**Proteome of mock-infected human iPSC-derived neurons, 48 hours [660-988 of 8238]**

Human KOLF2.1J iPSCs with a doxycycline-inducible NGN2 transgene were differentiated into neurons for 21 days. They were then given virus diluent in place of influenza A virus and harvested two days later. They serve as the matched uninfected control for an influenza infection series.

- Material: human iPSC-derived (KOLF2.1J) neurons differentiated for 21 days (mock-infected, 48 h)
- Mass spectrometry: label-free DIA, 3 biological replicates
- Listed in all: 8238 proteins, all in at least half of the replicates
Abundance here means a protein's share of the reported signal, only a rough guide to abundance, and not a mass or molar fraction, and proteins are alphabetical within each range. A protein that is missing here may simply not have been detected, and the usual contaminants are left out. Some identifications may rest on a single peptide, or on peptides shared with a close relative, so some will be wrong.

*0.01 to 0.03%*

- ABHD10
- ACSL4
- ACTR1B
- ADISSP
- AGPAT1
- AIMP2
- AK3
- AKR1E2
- ALDH4A1
- ALDH5A1
- ALDOC
- ALMS1
- AMPD2
- ANKFY1
- ANP32A/ANP32CP
- ANP32B
- AP1G1
- AP1M1
- AP3D1
- APRT
- ARCN1
- ARF6
- ARFGEF1
- ASAH1
- ATP6AP1
- ATP6V1G1
- ATP9A
- BCAM
- BLVRA
- BSG
- BTF3L4
- BZW2
- CAB39L/CAB39
- CADM3
- CADPS
- CAMK2G
- CAP2
- CARHSP1
- CASK
- CASP3
- CASP6
- CAT
- CBX5
- CCAR2
- CD200
- CDIPT
- CDK5
- CEP170
- CKAP5
- CLASP1
- CLIP2
- CMAS
- CNP
- CNRIP1
- COPB1
- COPB2
- COPS4
- CORO2B
- CORO7
- CPNE3
- CRTAC1
- CSDE1
- CSE1L
- CSNK2A3/CSNK2A1
- CSNK2B
- CSTB
- CTNNB1
- CTNND1
- CYFIP2
- DCTN1
- DDB1
- DDTL/DDT
- DDX3X/DDX3Y
- DDX6
- DENR
- DHCR7
- DHX15
- DLD
- DNAJA2
- DPP3
- DTD1
- DYNC1I2
- DYNC1LI2
- DYNLRB1
- EBP
- ECH1
- EEF1B2
- EHD3/EHD1
- EIF2S1
- EIF3A
- EIF3CL/EIF3C
- EIF4A3
- EIF4B
- EIF4E
- EIF4G2
- EIF4H
- EIF5
- ELAVL3
- ENDOD1
- EPB41L3
- EPRS1
- ERP29
- ERP44
- ETF1
- ETFB
- EWSR1
- FBLL1
- FBXO2
- FKBP4
- FSD1
- FXR1
- G6PD
- GAA
- GART
- GATD3
- GNA13
- GNAI3
- GNG2
- GPS1
- GPX1
- GRHPR
- GSK3A/GSK3B
- GSR
- HADHA
- HADHB
- HARS1/HARS2
- HDAC2
- HDGFL3
- HDHD2
- HIP1
- HNRNPH2
- HNRNPUL1
- HSD17B12
- HSPH1
- IGF2BP2
- IGF2BP3
- IMMT
- IMPDH2
- IPO7
- IPO9
- ITGB1
- KARS1
- KIF21A
- KPNA3
- LAMP1
- LANCL1
- LANCL2
- LARP1
- LCMT1
- LETM1
- LMAN2
- LPCAT1
- LRPPRC
- LRRK1
- LSAMP
- LSM4
- LSS
- LUC7L2
- LYPLA1
- LYPLA2
- MAP2K2/MAP2K1
- MAP2K4
- MAP2K6
- MARK2
- MCTS1
- ME2
- MINK1/MAP4K4/TNIK
- MPDU1
- MT-ATP6
- MTDH
- MTHFD1
- MVD
- MYADM
- MYH9
- MYL12A/MYL12B/MYL9
- MYO18A
- MYO1B
- NAP1L4
- NAPA
- NCAM2
- NCKAP1
- NDRG4
- NDUFS1
- NDUFS2
- NDUFS3
- NDUFS4
- NDUFS7
- NECAP1
- NEDD4L
- NEGR1
- NES
- NFASC
- NMT1
- NOP58
- NOVA1
- NUDC
- NUDT21
- OCIAD2
- OGA
- OGDH
- OPA1
- OSBPL8
- P4HB
- PA2G4
- PABPC4
- PAICS
- PARP1
- PCBP3
- PCYOX1
- PDAP1
- PDIA4
- PDXP
- PEPD
- PFKL
- PHYHIPL
- PIN1
- PIP4K2B
- PITHD1
- PLCG1
- PLCXD3
- PLPPR3
- POR
- PPIL1
- PPP2R2A
- PPP2R5B
- PPP2R5D
- PPP3CA
- PRKACG
- PRKCE
- PRKG1
- PRKRA
- PRMT5
- PSAP
- PSMD13
- PSMD3
- PSMD6
- PSMD7
- PTBP2
- PTPN1
- QPRT
- RAB2B
- RAB8A/RAB8B
- RANBP1
- RAP1GDS1
- RAP2C/RAP2B/RAP2A
- RBM4B/RBM4
- RDH11
- REEP1
- REEP5
- RHOB
- RO60
- RPL19
- RPL35A
- RPL5
- RPN2
- RPS12
- RPS21
- RPS29
- SAFB
- SAMM50
- SAR1A
- SARM1
- SARNP
- SDCBP
- SEC22B
- SEPTIN9
- SFXN1
- SH3BGRL
- SH3BGRL3
- SLC25A22
- SLC2A1
- SLC2A3/SLC2A14
- SMAP1
- SMS
- SNRPA1
- SNRPB
- SNRPD1
- SNRPG/SNRPGP15
- SNX12
- SPCS2
- SRM
- SRP9
- SRSF11
- STMN2
- STOML2
- STRAP
- SUCLG1
- SUGT1
- SURF4
- SYNGR3
- SYNJ1
- SYT11
- TARS3/TARS1
- TIMM44
- TMED2
- TMED9
- TMEFF1
- TMEM167A
- TMEM30A
- TMEM33
- TMSB10
- TOLLIP
- TOP2B
- TPM4
- TRA2B
- TXNDC17
- TXNRD1
- U2AF1
- UBE2D3/UBE2D2
- UBE2I
- UBE2L3/UBE2L5
- UBFD1
- UGGT1
- UGP2
- UQCR10
- UQCRC1
- UQCRC2
- UQCRFS1/UQCRFS1P1
- VBP1
- VCL
- VPS26B
- VPS29
- VTA1
- WDR47
- WDR77
- XPNPEP1
- XPO1
- YBX1/YBX3/YBX2
- YKT6